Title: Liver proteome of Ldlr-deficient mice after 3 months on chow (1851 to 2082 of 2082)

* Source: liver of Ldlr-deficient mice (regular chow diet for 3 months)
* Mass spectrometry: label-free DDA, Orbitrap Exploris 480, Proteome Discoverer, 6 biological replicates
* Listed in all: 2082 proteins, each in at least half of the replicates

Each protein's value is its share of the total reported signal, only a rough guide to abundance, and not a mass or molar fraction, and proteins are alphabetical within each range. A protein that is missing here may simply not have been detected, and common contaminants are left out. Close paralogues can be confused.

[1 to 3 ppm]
* Abcf2
* Acin1
* Afdn
* Akap13
* Aldoc
* Ap1g1
* Atad1
* Atg7
* C8a
* Capns1
* Ccar2
* Cel
* Cela2a
* Coa6
* Cse1l
* Csnk1a1
* Cul4a
* Cyp4f15
* Dcaf11
* Ddah2
* Dek
* Denr
* Deptor
* Des
* Dnajc19
* Dpm1
* Drg1
* Dync1li1
* Edf1
* Eefsec
* Eif2b2
* Eif3m
* Eif4g2
* Eloc
* Eml4
* Epb41l2
* Eps15l1
* Erc1
* Esyt1
* Ezr
* Fbxo6
* Fermt3
* Flii
* G6pdx
* Galk2
* Gbp2
* Gfer
* Glyr1
* Gm27029
* Gng12
* Golga2
* Golga3
* Gsta5
* Hcfc1
* Hcls1
* Helz2
* Herpud1
* Hk3
* Hspg2
* Ighg3
* Igkv4-55
* Itga5
* Jchain
* Jup
* Lad1
* Larp1
* Larp4
* Lbr
* Lin7a
* Marcks
* Mrpl21
* Mrpl23
* Mrpl39
* Mrps2
* Mrps30
* Mrps5
* Myh14
* Naa15
* Ndufaf2
* Nipsnap2
* Nudt5
* Os9
* Osbpl9
* Pam16
* Parp4
* Pex1
* Pfas
* Pla2g6
* Polr2a
* Ppat
* Ppm1a
* Prpf19
* Prpf6
* Prrc1
* Ranbp2
* Rangap1
* Rtn4
* Sec23ip
* Serpinb6a
* Shtn1
* Sirt2
* Slc16a2
* Slc20a2
* Slc37a4
* Slirp
* Snapin
* Sorbs1
* Srr
* Srrm2
* Srsf10
* Stard4
* Tap2
* Tcea1
* Thumpd1
* Timm10
* Timm23
* Tnks1bp1
* Tomm22
* Tomm34
* Tpm2
* Trim25
* Ttc32
* Ttll8
* Tubb6
* Txlna
* Ube3a
* Usp9x
* Vac14
* Zfp326
* Zzef1

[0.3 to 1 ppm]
* Acsl3
* Acsl4
* Akap1
* Amy1
* Arfip1
* Atpif1
* Bid
* Ccdc91
* Ccdc93
* Cnpy3
* Cox7b
* Cpb1
* Ctu2
* Dctn4
* Ddx21
* Dtymk
* Ecpas
* Eef1e1
* Golgb1
* Habp4
* Htatsf1
* Kif21a
* Lage3
* Lias
* Lpgat1
* Lrba
* Lsp1
* Mrpl40
* Mrpl9
* Mrps27
* Mrps31
* Mtss1
* Myh1
* Myh11
* Myl1
* Nceh1
* Nhlrc2
* Nr3c1
* Nsun2
* Nufip2
* Numa1
* Nup153
* Pcna
* Polr2b
* Prrc2c
* Rab8b
* Ranbp10
* Rasip1
* Rbm14
* Retreg3
* Rnf213
* Sdhaf1
* Sec16a
* Snap29
* Stat5a
* Stim1
* Stt3b
* Sumf1
* Svil
* Svs4
* Tmem259
* Top1
* Trip12
* Ubxn4
* Vasp
* Wdr91
* Yars2
* Zc3h4

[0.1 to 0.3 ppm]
* Bin2
* Celf1
* Dctn1
* Dnajc13
* Dync1li2
* Gsk3a
* H2-Ab1
* Hmgn1
* Lrrfip1
* Luc7l2
* Lyar
* Mfap1b
* Nxf1
* Pds5a
* Poldip3
* Ptpa
* Saysd1
* Sgk2
* Slco2b1
* Spag9
* Sub1
* Supt5h
* Tm9sf4
* Zc3hav1
* Zc3hc1

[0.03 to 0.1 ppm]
* Cgnl1
* Evl
* H2bc12
* Khdrbs2
* Luc7l3
* Mpp1

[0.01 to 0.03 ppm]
* Cul4b
* Exoc4
* Rock2